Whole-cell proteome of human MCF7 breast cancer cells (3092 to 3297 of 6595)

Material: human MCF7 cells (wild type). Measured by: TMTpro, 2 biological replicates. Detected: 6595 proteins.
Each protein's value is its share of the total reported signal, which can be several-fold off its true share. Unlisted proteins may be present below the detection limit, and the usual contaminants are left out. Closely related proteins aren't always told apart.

PLXND1 (Plexin-D1) [Q9Y4D7]: 75 ppm; MOB1B (MOB kinase activator 1B) [Q7L9L4]: 75 ppm; MGST3 (Glutathione S-transferase 3, mitochondrial) [O14880]: 75 ppm; OSBPL10 (Oxysterol-binding protein-related protein 10) [Q9BXB5]: 75 ppm; RINT1 (RAD50-interacting protein 1) [Q6NUQ1]: 74 ppm; YTHDF1 (YTH domain-containing family protein 1) [Q9BYJ9]: 74 ppm; GTF3C5 (General transcription factor 3C polypeptide 5) [Q9Y5Q8]: 74 ppm; TRMT112 (Multifunctional methyltransferase subunit TRM112-like protein) [Q9UI30]: 74 ppm; ZCCHC8 (Zinc finger CCHC domain-containing protein 8) [Q6NZY4]: 74 ppm; SMARCB1 (SWI/SNF-related matrix-associated actin-dependent regulator of chromatin subfamily B member 1) [Q12824]: 74 ppm; PPP1R9B (Neurabin-2) [Q96SB3]: 74 ppm; WDR26 (WD repeat-containing protein 26) [Q9H7D7]: 74 ppm; EXOSC3 (Exosome complex component RRP40) [Q9NQT5]: 74 ppm; C2orf69 (Mitochondrial protein C2orf69) [Q8N8R5]: 74 ppm; NCOA3 (Nuclear receptor coactivator 3) [Q9Y6Q9]: 74 ppm.
CNPY3 (Protein canopy homolog 3) [Q9BT09]: 74 ppm; MRPS2 (Small ribosomal subunit protein uS2m) [Q9Y399]: 74 ppm; LZTFL1 (Leucine zipper transcription factor-like protein 1) [Q9NQ48]: 74 ppm; SNX3 (Sorting nexin-3) [O60493]: 74 ppm; IMP3 (U3 small nucleolar ribonucleoprotein protein IMP3) [Q9NV31]: 74 ppm; HSF1 (Heat shock factor protein 1) [Q00613]: 74 ppm; TSR2 (Pre-rRNA-processing protein TSR2 homolog) [Q969E8]: 74 ppm; ISOC2 (Isochorismatase domain-containing protein 2) [Q96AB3]: 73 ppm; CTTNBP2NL (CTTNBP2 N-terminal-like protein) [Q9P2B4]: 73 ppm; NOS1AP (Carboxyl-terminal PDZ ligand of neuronal nitric oxide synthase protein) [O75052]: 73 ppm; METTL26 (Methyltransferase-like 26) [Q96S19]: 73 ppm; EPB41 (Protein 4.1) [P11171]: 73 ppm; SNRPD1 (Small nuclear ribonucleoprotein Sm D1) [P62314]: 73 ppm; STX12 (Syntaxin-12) [Q86Y82]: 73 ppm; CERT1 (Ceramide transfer protein) [Q9Y5P4]: 73 ppm.
MAGT1 (Dolichyl-diphosphooligosaccharide--protein glycosyltransferase subunit MAGT1) [Q9H0U3]: 73 ppm; SF3B4 (Splicing factor 3B subunit 4) [Q15427]: 73 ppm; EML3 (Echinoderm microtubule-associated protein-like 3) [Q32P44]: 73 ppm; NDUFB7 (NADH dehydrogenase [ubiquinone] 1 beta subcomplex subunit 7) [P17568]: 73 ppm; CLASP2 (CLIP-associating protein 2) [O75122]: 73 ppm; DCAF13 (DDB1- and CUL4-associated factor 13) [Q9NV06]: 73 ppm; SUN2 (SUN domain-containing protein 2) [Q9UH99]: 73 ppm; CD151 (CD151 antigen) [P48509]: 73 ppm; CYRIB (CYFIP-related Rac1 interactor B) [Q9NUQ9]: 73 ppm; MTA3 (Metastasis-associated protein MTA3) [Q9BTC8]: 73 ppm; TAF6 (Transcription initiation factor TFIID subunit 6) [P49848]: 73 ppm; RAB11B (Ras-related protein Rab-11B) [Q15907]: 73 ppm; ABR (Active breakpoint cluster region-related protein) [Q12979]: 73 ppm; UBA5 (Ubiquitin-like modifier-activating enzyme 5) [Q9GZZ9]: 73 ppm; MBOAT7 (Membrane-bound acylglycerophosphatidylinositol O-acyltransferase MBOAT7) [Q96N66]: 73 ppm.
FUCA1 (Tissue alpha-L-fucosidase) [P04066]: 72 ppm; GTPBP6 (Putative GTP-binding protein 6) [O43824]: 72 ppm; UBR3 (E3 ubiquitin-protein ligase UBR3) [Q6ZT12]: 72 ppm; QRSL1 (Glutamyl-tRNA(Gln) amidotransferase subunit A, mitochondrial) [Q9H0R6]: 72 ppm; SLC25A19 (Mitochondrial thiamine pyrophosphate carrier) [Q9HC21]: 72 ppm; SUGP1 (SURP and G-patch domain-containing protein 1) [Q8IWZ8]: 72 ppm; ECI1 (Enoyl-CoA delta isomerase 1, mitochondrial) [P42126]: 72 ppm; MBD2 (Methyl-CpG-binding domain protein 2) [Q9UBB5]: 72 ppm; HEATR3 (HEAT repeat-containing protein 3) [Q7Z4Q2]: 72 ppm; ZNF207 (BUB3-interacting and GLEBS motif-containing protein ZNF207) [O43670]: 72 ppm; RNGTT (mRNA-capping enzyme) [O60942]: 72 ppm; UHRF2 (E3 ubiquitin-protein ligase UHRF2) [Q96PU4]: 72 ppm; FSAF1 (40S small subunit processome assembly factor 1) [Q8NDD1]: 72 ppm; RAB35 (Ras-related protein Rab-35) [Q15286]: 72 ppm; CCNH (Cyclin-H) [P51946]: 72 ppm.
PYM1 (Partner of Y14 and mago) [Q9BRP8]: 72 ppm; UROD (Uroporphyrinogen decarboxylase) [P06132]: 72 ppm; BID (BH3-interacting domain death agonist) [P55957]: 72 ppm; PARP2 (Poly [ADP-ribose] polymerase 2) [Q9UGN5]: 72 ppm; KIN (DNA/RNA-binding protein KIN17) [O60870]: 71 ppm; PEF1 (Peflin) [Q9UBV8]: 71 ppm; NFXL1 (NF-X1-type zinc finger protein NFXL1) [Q6ZNB6]: 71 ppm; GMDS (GDP-mannose 4,6 dehydratase) [O60547]: 71 ppm; SENP3 (Sentrin-specific protease 3) [Q9H4L4]: 71 ppm; ARHGEF10L (Rho guanine nucleotide exchange factor 10-like protein) [Q9HCE6]: 71 ppm; SEPTIN8 (Septin-8) [Q92599]: 71 ppm; TUBB6 (Tubulin beta-6 chain) [Q9BUF5]: 71 ppm; TGOLN2 (Trans-Golgi network integral membrane protein 2) [O43493]: 71 ppm; ACOT13 (Acyl-coenzyme A thioesterase 13) [Q9NPJ3]: 71 ppm; LAMB2 (Laminin subunit beta-2) [P55268]: 71 ppm.
ERI1 (3'-5' exoribonuclease 1) [Q8IV48]: 71 ppm; HDDC3 (Guanosine-3',5'-bis(diphosphate) 3'-pyrophosphohydrolase MESH1) [Q8N4P3]: 71 ppm; RAB3IP (Rab-3A-interacting protein) [Q96QF0]: 71 ppm; DOCK9 (Dedicator of cytokinesis protein 9) [Q9BZ29]: 71 ppm; FDXR (NADPH:adrenodoxin oxidoreductase, mitochondrial) [P22570]: 71 ppm; CAMSAP2 (Calmodulin-regulated spectrin-associated protein 2) [Q08AD1]: 71 ppm; SRCAP (Helicase SRCAP) [Q6ZRS2]: 71 ppm; POLD3 (DNA polymerase delta subunit 3) [Q15054]: 71 ppm; PPP1R21 (Protein phosphatase 1 regulatory subunit 21) [Q6ZMI0]: 71 ppm; NUP43 (Nucleoporin Nup43) [Q8NFH3]: 71 ppm; NUDCD3 (NudC domain-containing protein 3) [Q8IVD9]: 70 ppm; TM9SF1 (Transmembrane 9 superfamily member 1) [O15321]: 70 ppm; SPG21 (Maspardin) [Q9NZD8]: 70 ppm; MRPS35 (Small ribosomal subunit protein mS35) [P82673]: 70 ppm; SUN1 (SUN domain-containing protein 1) [O94901]: 70 ppm.
CD109 (CD109 antigen) [Q6YHK3]: 70 ppm; ABRACL (Costars family protein ABRACL) [Q9P1F3]: 70 ppm; EIF4ENIF1 (Eukaryotic translation initiation factor 4E transporter) [Q9NRA8]: 70 ppm; STXBP1 (Syntaxin-binding protein 1) [P61764]: 70 ppm; COMMD8 (COMM domain-containing protein 8) [Q9NX08]: 70 ppm; EEFSEC (Selenocysteine-specific elongation factor) [P57772]: 70 ppm; PARP4 (Protein mono-ADP-ribosyltransferase PARP4) [Q9UKK3]: 70 ppm; COQ9 (Ubiquinone biosynthesis protein COQ9, mitochondrial) [O75208]: 70 ppm; TMEM263 (Transmembrane protein 263) [Q8WUH6]: 70 ppm; NCAPG2 (Condensin-2 complex subunit G2) [Q86XI2]: 70 ppm; CCDC12 (Coiled-coil domain-containing protein 12) [Q8WUD4]: 70 ppm; OSBPL6 (Oxysterol-binding protein-related protein 6) [Q9BZF3]: 70 ppm; DYNC2H1 (Cytoplasmic dynein 2 heavy chain 1) [Q8NCM8]: 70 ppm; ARPP19 (cAMP-regulated phosphoprotein 19) [P56211]: 70 ppm; RAB12 (Ras-related protein Rab-12) [Q6IQ22]: 70 ppm.
TTN (Titin) [Q8WZ42]: 70 ppm; SEH1L (Nucleoporin SEH1) [Q96EE3]: 70 ppm; CD81 (CD81 antigen) [P60033]: 70 ppm; PMF1 (Polyamine-modulated factor 1) [Q6P1K2]: 70 ppm; SDAD1 (Protein SDA1 homolog) [Q9NVU7]: 70 ppm; PBXIP1 (Pre-B-cell leukemia transcription factor-interacting protein 1) [Q96AQ6]: 70 ppm; SURF6 (Surfeit locus protein 6) [O75683]: 70 ppm; CNOT9 (CCR4-NOT transcription complex subunit 9) [Q92600]: 70 ppm; WASL (Actin nucleation-promoting factor WASL) [O00401]: 70 ppm; AAAS (Aladin) [Q9NRG9]: 69 ppm; PSMB10 (Proteasome subunit beta type-10) [P40306]: 69 ppm; E2F4 (Transcription factor E2F4) [Q16254]: 69 ppm; NUMB (Protein numb homolog) [P49757]: 69 ppm; STRN3 (Striatin-3) [Q13033]: 69 ppm; ATR (Serine/threonine-protein kinase ATR) [Q13535]: 69 ppm.
CMSS1 (Protein CMSS1) [Q9BQ75]: 69 ppm; NUDT12 (NAD-capped RNA hydrolase NUDT12) [Q9BQG2]: 69 ppm; ZWILCH (Protein zwilch homolog) [Q9H900]: 69 ppm; TRIM27 (Zinc finger protein RFP) [P14373]: 69 ppm; NECAP2 (Adaptin ear-binding coat-associated protein 2) [Q9NVZ3]: 69 ppm; ERLEC1 (Endoplasmic reticulum lectin 1) [Q96DZ1]: 69 ppm; RBBP9 (Serine hydrolase RBBP9) [O75884]: 69 ppm; RRP7A (Ribosomal RNA-processing protein 7 homolog A) [Q9Y3A4]: 69 ppm; CRBN (Protein cereblon) [Q96SW2]: 69 ppm; EMC3 (ER membrane protein complex subunit 3) [Q9P0I2]: 69 ppm; ACY1 (Aminoacylase-1) [Q03154]: 69 ppm; LRATD2 (Protein LRATD2) [Q96KN1]: 69 ppm; EFR3A (Protein EFR3 homolog A) [Q14156]: 69 ppm; C12orf57 (Protein C10) [Q99622]: 68 ppm; STRIP1 (Striatin-interacting protein 1) [Q5VSL9]: 68 ppm.
MAP1S (Microtubule-associated protein 1S) [Q66K74]: 68 ppm; RPL37A (Large ribosomal subunit protein eL43) [P61513]: 68 ppm; GNB2 (Guanine nucleotide-binding protein G(I)/G(S)/G(T) subunit beta-2) [P62879]: 68 ppm; PIGA (Phosphatidylinositol N-acetylglucosaminyltransferase subunit A) [P37287]: 68 ppm; LYPLAL1 (Lysophospholipase-like protein 1) [Q5VWZ2]: 68 ppm; ZNRD2 (Protein ZNRD2) [O60232]: 68 ppm; DLGAP5 (Disks large-associated protein 5) [Q15398]: 68 ppm; NAE1 (NEDD8-activating enzyme E1 regulatory subunit) [Q13564]: 68 ppm; IMP4 (U3 small nucleolar ribonucleoprotein protein IMP4) [Q96G21]: 68 ppm; ZDHHC13 (Palmitoyltransferase ZDHHC13) [Q8IUH4]: 68 ppm; ZC3H4 (Zinc finger CCCH domain-containing protein 4) [Q9UPT8]: 68 ppm; UTP3 (Something about silencing protein 10) [Q9NQZ2]: 68 ppm; TIMM23 (Mitochondrial import inner membrane translocase subunit Tim23) [O14925]: 68 ppm; DTX3L (E3 ubiquitin-protein ligase DTX3L) [Q8TDB6]: 68 ppm; MRPL53 (Large ribosomal subunit protein mL53) [Q96EL3]: 68 ppm.
SCAF4 (SR-related and CTD-associated factor 4) [O95104]: 68 ppm; GGPS1 (Geranylgeranyl pyrophosphate synthase) [O95749]: 68 ppm; SQSTM1 (Sequestosome-1) [Q13501]: 68 ppm; WRN (Bifunctional 3'-5' exonuclease/ATP-dependent helicase WRN) [Q14191]: 68 ppm; STX6 (Syntaxin-6) [O43752]: 67 ppm; GTF2H1 (General transcription factor IIH subunit 1) [P32780]: 67 ppm; WDR48 (WD repeat-containing protein 48) [Q8TAF3]: 67 ppm; ARIH1 (E3 ubiquitin-protein ligase ARIH1) [Q9Y4X5]: 67 ppm; ACSS2 (Acetyl-coenzyme A synthetase, cytoplasmic) [Q9NR19]: 67 ppm; CIB1 (Calcium and integrin-binding protein 1) [Q99828]: 67 ppm; ECSIT (Evolutionarily conserved signaling intermediate in Toll pathway, mitochondrial) [Q9BQ95]: 67 ppm; MCM3AP (Germinal-center associated nuclear protein) [O60318]: 67 ppm; NUCB1 (Nucleobindin-1) [Q02818]: 67 ppm; NUDCD2 (NudC domain-containing protein 2) [Q8WVJ2]: 67 ppm; ANXA9 (Annexin A9) [O76027]: 67 ppm.
HNRNPH2 (Heterogeneous nuclear ribonucleoprotein H2) [P55795]: 67 ppm; SLX9 (Ribosome biogenesis protein SLX9 homolog) [Q9NSI2]: 67 ppm; KIF20B (Kinesin-like protein KIF20B) [Q96Q89]: 67 ppm; SPOCD1 (SPOC domain-containing protein 1) [Q6ZMY3]: 67 ppm; NFYC (Nuclear transcription factor Y subunit gamma) [Q13952]: 67 ppm; SMNDC1 (Survival of motor neuron-related-splicing factor 30) [O75940]: 67 ppm; RIOK3 (Serine/threonine-protein kinase RIO3) [O14730]: 67 ppm; CCDC134 (Coiled-coil domain-containing protein 134) [Q9H6E4]: 67 ppm; C17orf75 (Protein Njmu-R1) [Q9HAS0]: 67 ppm; PRKCE (Protein kinase C epsilon type) [Q02156]: 67 ppm; BEND3 (BEN domain-containing protein 3) [Q5T5X7]: 67 ppm; ST3GAL4 (CMP-N-acetylneuraminate-beta-galactosamide-alpha-2,3-sialyltransferase 4) [Q11206]: 67 ppm; ACAD8 (Isobutyryl-CoA dehydrogenase, mitochondrial) [Q9UKU7]: 67 ppm; CENPC (Centromere protein C) [Q03188]: 66 ppm; LRRC57 (Leucine-rich repeat-containing protein 57) [Q8N9N7]: 66 ppm.
LRWD1 (Leucine-rich repeat and WD repeat-containing protein 1) [Q9UFC0]: 66 ppm; DCUN1D1 (DCN1-like protein 1) [Q96GG9]: 66 ppm; CHAF1B (Chromatin assembly factor 1 subunit B) [Q13112]: 66 ppm; VRK2 (Serine/threonine-protein kinase VRK2) [Q86Y07]: 66 ppm; PNO1 (RNA-binding protein PNO1) [Q9NRX1]: 66 ppm; DCP1A (mRNA-decapping enzyme 1A) [Q9NPI6]: 66 ppm; NF2 (Merlin) [P35240]: 66 ppm; DDX55 (ATP-dependent RNA helicase DDX55) [Q8NHQ9]: 66 ppm; WASHC2A (WASH complex subunit 2A) [Q641Q2]: 66 ppm; UBL4A (Ubiquitin-like protein 4A) [P11441]: 66 ppm; WWP2 (NEDD4-like E3 ubiquitin-protein ligase WWP2) [O00308]: 66 ppm; PARP9 (Protein mono-ADP-ribosyltransferase PARP9) [Q8IXQ6]: 66 ppm; DENND2D (DENN domain-containing protein 2D) [Q9H6A0]: 66 ppm; MEPCE (7SK snRNA methylphosphate capping enzyme) [Q7L2J0]: 66 ppm; MROH1 (Maestro heat-like repeat-containing protein family member 1) [Q8NDA8]: 66 ppm.
POU2F1 (POU domain, class 2, transcription factor 1) [P14859]: 66 ppm; DBR1 (Lariat debranching enzyme) [Q9UK59]: 66 ppm; SULT1A1 (Sulfotransferase 1A1) [P50225]: 66 ppm; RBM47 (RNA-binding protein 47) [A0AV96]: 66 ppm; GLA (Alpha-galactosidase A) [P06280]: 66 ppm; RARS2 (Probable arginine--tRNA ligase, mitochondrial) [Q5T160]: 66 ppm; RIPK2 (Receptor-interacting serine/threonine-protein kinase 2) [O43353]: 66 ppm; LLGL1 (Lethal(2) giant larvae protein homolog 1) [Q15334]: 66 ppm; MALT1 (Mucosa-associated lymphoid tissue lymphoma translocation protein 1) [Q9UDY8]: 65 ppm; RMDN2 (Regulator of microtubule dynamics protein 2) [Q96LZ7]: 65 ppm; BCAP29 (B-cell receptor-associated protein 29) [Q9UHQ4]: 65 ppm.